**MVP Major vault protein, Bos taurus**

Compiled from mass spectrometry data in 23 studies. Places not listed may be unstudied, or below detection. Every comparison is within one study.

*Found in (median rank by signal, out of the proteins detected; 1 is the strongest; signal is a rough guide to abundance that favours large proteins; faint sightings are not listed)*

- embryo; rank 1 of 1700 (1 study)
- 4-6 cell embryo; rank 1 of 1600 (1 study)
- 8-12 cell embryo; rank 1 of 1600 (1 study)
- blastocyst; rank 2 of 2200 (2 studies, 1 to 2)
- oocytes; rank 1 of 700 (2 studies)
- endometrial epithelial cells; rank 36 of 1700 (1 study)
- milk somatic cells; rank 69 of 1500 (1 study)
- granulosa cells; rank 220 of 4100 (1 study)
- rumen epithelium; rank 200 of 3000 (1 study)
- peripheral blood lymphocytes; rank 180 of 1900 (1 study)
- kidney; rank 470 of 5200 (1 study)
- corpus luteum; rank 280 of 1700 (1 study)
- myoblasts; rank 550 of 4800 (1 study)
- arcuate nucleus; rank 530 of 4300 (1 study)
- MDBK cells; rank 510 of 3100 (1 study)
- MDBK cells (Bos taurus with Caprine alphaherpesvirus 1); rank 530 of 3100 (1 study)
- anterior pituitary; rank 750 of 3800 (1 study)
- submandibular gland; rank 1200 of 3100 (1 study)
- cumulus cells; rank 1200 of 2100 (1 study)
- testis; rank 2100 of 4400 (1 study)

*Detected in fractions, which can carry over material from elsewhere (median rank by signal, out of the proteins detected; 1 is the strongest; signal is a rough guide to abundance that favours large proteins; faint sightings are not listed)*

- uterine fluid, extracellular vesicles; rank 62 of 1600 (2 studies, 24 to 99)
- BL20 cells, extracellular vesicles (Bos taurus with Theileria annulata); rank 110 of 810 (1 study)
- endometrium, decellularized extracellular matrix; rank 480 of 1900 (1 study)
- oviduct, decellularized extracellular matrix; rank 550 of 2500 (1 study)